== Thy-1 membrane glycoprotein (THY1) in Sus scrofa ==

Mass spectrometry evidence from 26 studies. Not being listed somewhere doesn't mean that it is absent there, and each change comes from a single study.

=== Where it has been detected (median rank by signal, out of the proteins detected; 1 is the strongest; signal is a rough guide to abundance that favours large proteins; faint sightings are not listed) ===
  caudate nucleus — no. 43 of 5100 (1 study)
  cerebral cortex — no. 80 of 4600 (1 study)
  lung — no. 84 of 2800 (2 studies, 74 to 95)
  cerebral cortex — no. 15 of 44 (1 study)
  breast — no. 160 of 2200 (1 study)
  fermented sausage (Sus scrofa with Lactococcus lactis) — no. 280 of 1900 (1 study)
  small intestine submucosa — no. 240 of 1300 (1 study)
  lung lower lobe — no. 380 of 3200 (1 study)
  lung upper lobe — no. 360 of 2900 (1 study)
  airway leukocytes — no. 340 of 2400 (1 study)
  cerebrospinal fluid — no. 200 of 740 (1 study)
  IPEC-J2 cells — no. 350 of 2000 (1 study)
  heart — no. 510 of 2400 (1 study)
  right atrium — no. 790 of 5200 (1 study)
  lung — no. 720 of 4200 (2 studies, 240 to 1200)
  left atrium — no. 860 of 5200 (1 study)
  blood plasma — no. 390 of 1000 (1 study)
  IPEC-J2 cells (Sus scrofa with Salmonella enterica) — no. 550 of 2100 (1 study)
  pancreas — no. 1000 of 6500 (2 studies, 920 to 1100)
  peripheral blood mononuclear cells — no. 680 of 2800 (1 study)
  skeletal muscle — no. 800 of 3000 (1 study)
  right ventricle — no. 1100 of 5000 (1 study)
  vocal fold — no. 600 of 1600 (1 study)
  sperm — no. 660 of 1800 (1 study)
  left ventricle — no. 1200 of 5000 (1 study)
  skeletal muscle — no. 550 of 780 (1 study)
  proximal colon — no. 1300 of 3500 (1 study)
  pancreatic ductal organoids — no. 2000 of 8300 (1 study)
  endometrium — no. 1900 of 5100 (1 study)
  anterior pituitary cells — no. 2700 of 6400 (1 study)
  cecum — no. 2300 of 3500 (1 study)
  liver — no. 3500 of 5600 (1 study)

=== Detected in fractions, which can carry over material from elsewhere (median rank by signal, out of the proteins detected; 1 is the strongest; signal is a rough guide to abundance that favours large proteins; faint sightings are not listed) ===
  gastric parietal cells, tubulovesicles — no. 280 of 2400 (1 study)
  gastric parietal cells, stimulation-associated vesicles — no. 380 of 2400 (1 study)